# tatA Sec-independent protein translocase protein TatA, Proteus mirabilis [B4EWD2]

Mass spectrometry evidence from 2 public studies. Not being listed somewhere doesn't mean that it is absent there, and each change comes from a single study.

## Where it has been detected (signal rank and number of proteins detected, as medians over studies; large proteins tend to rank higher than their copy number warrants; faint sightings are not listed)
biofilm (Proteus mirabilis with Escherichia coli with Enterococcus faecalis); #350 of 5700 (1 study)
biofilm (Proteus mirabilis with Escherichia coli); #430 of 5300 (1 study)
biofilm (Proteus mirabilis with Enterococcus faecalis); #420 of 5000 (1 study)
cultured cells; #900 of 1700 (1 study)